I79_005894, DNA (cytosine-5)-methyltransferase, Cricetulus griseus

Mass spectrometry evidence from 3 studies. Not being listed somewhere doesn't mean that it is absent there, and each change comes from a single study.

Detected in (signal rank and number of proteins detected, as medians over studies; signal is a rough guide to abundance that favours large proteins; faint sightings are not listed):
  CHO-K1GS cells; rank 470 of 4700 (1 study)
  CHO-K1 cells; rank 740 of 4400 (3 studies, 320 to 1000)

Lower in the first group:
  non-antibody-producing CHO-K1GS cells grown in shake-flask culture | stationary phase (168 h) vs exponential growth phase (96 h) | 2.5× (n=4)